# LDB3 PDZ domain-containing protein in Gallus gallus

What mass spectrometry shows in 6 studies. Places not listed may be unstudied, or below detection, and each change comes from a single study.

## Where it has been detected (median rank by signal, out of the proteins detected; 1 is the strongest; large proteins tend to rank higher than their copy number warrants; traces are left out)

• breast muscle; #47 of 840 (2 studies, 41 to 53)
• skeletal muscle; #580 of 1000 (1 study)
• liver; #2600 of 5300 (1 study)

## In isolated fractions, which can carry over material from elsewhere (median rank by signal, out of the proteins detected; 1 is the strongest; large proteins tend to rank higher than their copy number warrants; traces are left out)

• pectoralis major muscle, sarcoplasmic reticulum; #120 of 1700 (1 study)

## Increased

• chondrogenic micromass cultures from chicken embryonic limb bud chondroprogenitor cells; day 6 vs day 1 of chondrogenic culture: 5.1× (n=3)